**DENND1C, DENN domain-containing protein 1C in Homo sapiens [Q8IV53]**

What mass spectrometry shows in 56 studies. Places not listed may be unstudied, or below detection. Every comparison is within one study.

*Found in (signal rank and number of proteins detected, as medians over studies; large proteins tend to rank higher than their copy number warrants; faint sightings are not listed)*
- memory T cells; rank 1700 of 5500 (1 study)
- CD4+CCR6+ T cells; rank 1600 of 5000 (1 study)
- naive T cells; rank 1700 of 5400 (1 study)
- chronic lymphocytic leukemia cells; rank 1500 of 4000 (2 studies, 570 to 2500)
- CD3+ T cells; rank 1500 of 3100 (1 study)
- conventional CD4+ T cells; rank 1500 of 3000 (1 study)
- regulatory T cells; rank 1600 of 3100 (1 study)
- CD8+ T cells; rank 1300 of 2100 (1 study)
- T cells; rank 2100 of 5300 (2 studies, 1600 to 2600)
- neutrophils; rank 2100 of 5000 (1 study)
- peripheral blood mononuclear cells; rank 2500 of 5900 (5 studies, 1500 to 2600)
- CD8+ CAR-T cells; rank 2600 of 6400 (1 study)
- blood neutrophils; rank 2200 of 4000 (4 studies, 1900 to 2800)
- MV4-11 cells; rank 3000 of 7000 (4 studies, 2600 to 4200)
- EOL-1 cells; rank 2900 of 5900 (1 study)
- induced regulatory T cells; rank 2300 of 3500 (1 study)
- SD-1 cells; rank 2900 of 5700 (1 study)
- vertebra bone marrow; rank 2900 of 5400 (1 study)
- OCI-AML2 cells; rank 3100 of 6100 (1 study)
- OCI-AML5 cells; rank 3100 of 5900 (1 study)
- MOLM-13 cells; rank 3600 of 7600 (2 studies, 3500 to 3700)
- pelvis bone marrow; rank 3000 of 5500 (1 study)
- THP-1 macrophages; rank 3500 of 7100 (1 study)
- iPSC-derived macrophages; rank 4000 of 9100 (1 study)
- KG-1 cells; rank 3300 of 6000 (1 study)
- Jurkat cells; rank 3800 of 7600 (4 studies, 3400 to 4600)
- THP-1 macrophages (Homo sapiens with Vaccinia virus); rank 3700 of 7200 (1 study)
- tonsil; rank 3100 of 5000 (1 study)
- AML cells; rank 3600 of 6600 (1 study)
- microglia; rank 3900 of 7200 (1 study)
- CD4+ CAR-T cells; rank 3300 of 5100 (1 study)
- ML-2 cells; rank 3700 of 5800 (1 study)
- OCI-AML3 cells; rank 3800 of 6000 (1 study)
- CD34+ hematopoietic stem/progenitor cells; rank 4300 of 7000 (1 study)
- Kasumi-1 cells; rank 4000 of 5900 (1 study)
- U937 cells; rank 4000 of 5800 (3 studies, 3400 to 4000)
- HMy2.C1R cells; rank 4600 of 7700 (1 study)
- U1 cells (Homo sapiens with Human immunodeficiency virus 1); rank 4200 of 6400 (1 study)
- MM.1S cells; rank 4400 of 6900 (4 studies, 3700 to 4900)
- lymphoma cell lines; rank 5400 of 9100 (1 study)
- leukemic stem/progenitor cells; rank 5500 of 7800 (1 study)
- mobilized peripheral blood CD34+ cells; rank 5700 of 8300 (1 study)

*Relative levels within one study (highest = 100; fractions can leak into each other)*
- haematopoietic and lymphoid cancer cell lines 100, endometrium cancer cell lines 11, bone cancer cell lines 11, esophagus cancer cell lines 10, down to thyroid cancer cells 4
- EOL-1 cells 100, SD-1 cells 96, OCI-AML2 cells 84, OCI-AML5 cells 84, down to NB4 cells 6
- TALL-104 cells 100, CCRF-SB cells 53, COG-LL-356h cells 53, MOLT-16 cells 50, down to SUP-B15 cells 7

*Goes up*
- CD34-positive hematopoietic stem cells from mobilized peripheral blood of healthy donors, expanded in vitro | 14 days on 3D PDMS scaffolds vs day 0 | 1.9x (n=4)
- human induced pluripotent stem cells differentiated into keratinocytes in culture | day 17 of differentiation vs day 0 | 10x (n=5)
- lung tissue of non-small cell lung cancer patients | lung tumor vs normal tumor-adjacent tissue | 1.6x (n=25)
- human SEM B-cell acute lymphoblastic leukemia cells carrying an auxin-inducible degron on CTCF | CTCF degradation by IAA (48 h) vs untreated | 1.6x (n=3)

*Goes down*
- primary B cells isolated from human peripheral blood and cultured | EBV infection (4 days) vs uninfected | 1.6x (n=3)
- primary B cells isolated from human peripheral blood and cultured | EBV infection (7 days) vs uninfected | 1.4x (n=3)
- primary B cells isolated from human peripheral blood and cultured | EBV infection (14 days) vs uninfected | 1.6x (n=3)
- primary B cells isolated from human peripheral blood and cultured | EBV infection (28 days) vs uninfected | 1.4x (n=3)
- human induced pluripotent stem cells differentiated into keratinocytes in culture | passage 0 vs day 17 of differentiation | 2.5x (n=5)
- human JeKo-1 mantle cell lymphoma cells with CRISPR activation | CTL019 CAR-T cells (3 days) vs no CAR-T cells, non-targeting control | 1.5x (n=3)

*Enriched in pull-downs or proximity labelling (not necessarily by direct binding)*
- XO44 probe pull-downs from human MV4-11 cells | 1 µM XO44 probe vs no probe (DMSO only) | quantified only in Probe only (n=2)

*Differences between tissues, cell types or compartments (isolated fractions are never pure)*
- Homo sapiens CD4+ T cells | nucleus vs cytosol, resting cells | 2.8x lower (n=3)
- Homo sapiens CD4+ T cells | membrane/organelle fraction vs cytosol, resting cells | 1.5x lower (n=3)

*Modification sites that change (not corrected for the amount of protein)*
- S464 phosphorylation (Q8IV53): human Jurkat T cells | activation for 6 h vs unstimulated | 2.1x higher (n=3)
- S512 phosphorylation (Q8IV53): human BL-2 Burkitt lymphoma cells | 30 min anti-IgM stimulation vs unstimulated, both with DMSO solvent | 1.5x higher (n=2)
- S582 phosphorylation (Q8IV53): human BL-2 Burkitt lymphoma cells | 30 min anti-IgM stimulation vs unstimulated, both with DMSO solvent | 1.8x lower (n=2)
- S582 phosphorylation (Q8IV53): human skin-derived mast cells cultured from skin | SCF (8 min) vs untreated | 2.1x lower (n=3)
- S582 phosphorylation (Q8IV53): human skin-derived mast cells cultured from foreskin tissue | SCF (8 min) vs untreated | 2.1x lower (n=3)
- S596 phosphorylation (Q8IV53): human skin-derived mast cells cultured from skin | SCF (8 min) vs untreated | 1.6x lower (n=3)
- S596 phosphorylation (Q8IV53): human skin-derived mast cells cultured from skin | SCF (30 min) vs untreated | 1.7x lower (n=3)
- S596 phosphorylation (Q8IV53): human skin-derived mast cells cultured from foreskin tissue | SCF (8 min) vs untreated | 1.6x lower (n=3)
- S596 phosphorylation (Q8IV53): human skin-derived mast cells cultured from foreskin tissue | SCF (30 min) vs untreated | 1.7x lower (n=3)
- S619 phosphorylation (Q8IV53): primary human monocyte-derived macrophages differentiated in vitro from blood CD14+ monocytes | M2a (M-CSF, then IL-4 and IL-13) vs M1 (GM-CSF, then LPS and IFN-γ) | 7x higher (n=4)
- S619 phosphorylation (Q8IV53): CMAS knockout THP-1 macrophages stimulated with LPS | lipid-tethered Siglec-9 glycopolypeptide vs vehicle, both with LPS for 5 min | 2.6x higher (n=3)
- S715 phosphorylation (Q8IV53): human SU-DHL-4 cells | additional 10% serum (10 min) vs untreated | 4.9x higher (n=4)
- T444 phosphorylation (Q8IV53): human BL-2 Burkitt lymphoma cells | 30 min anti-IgM stimulation vs unstimulated, both with DMSO solvent | 2.6x higher (n=2)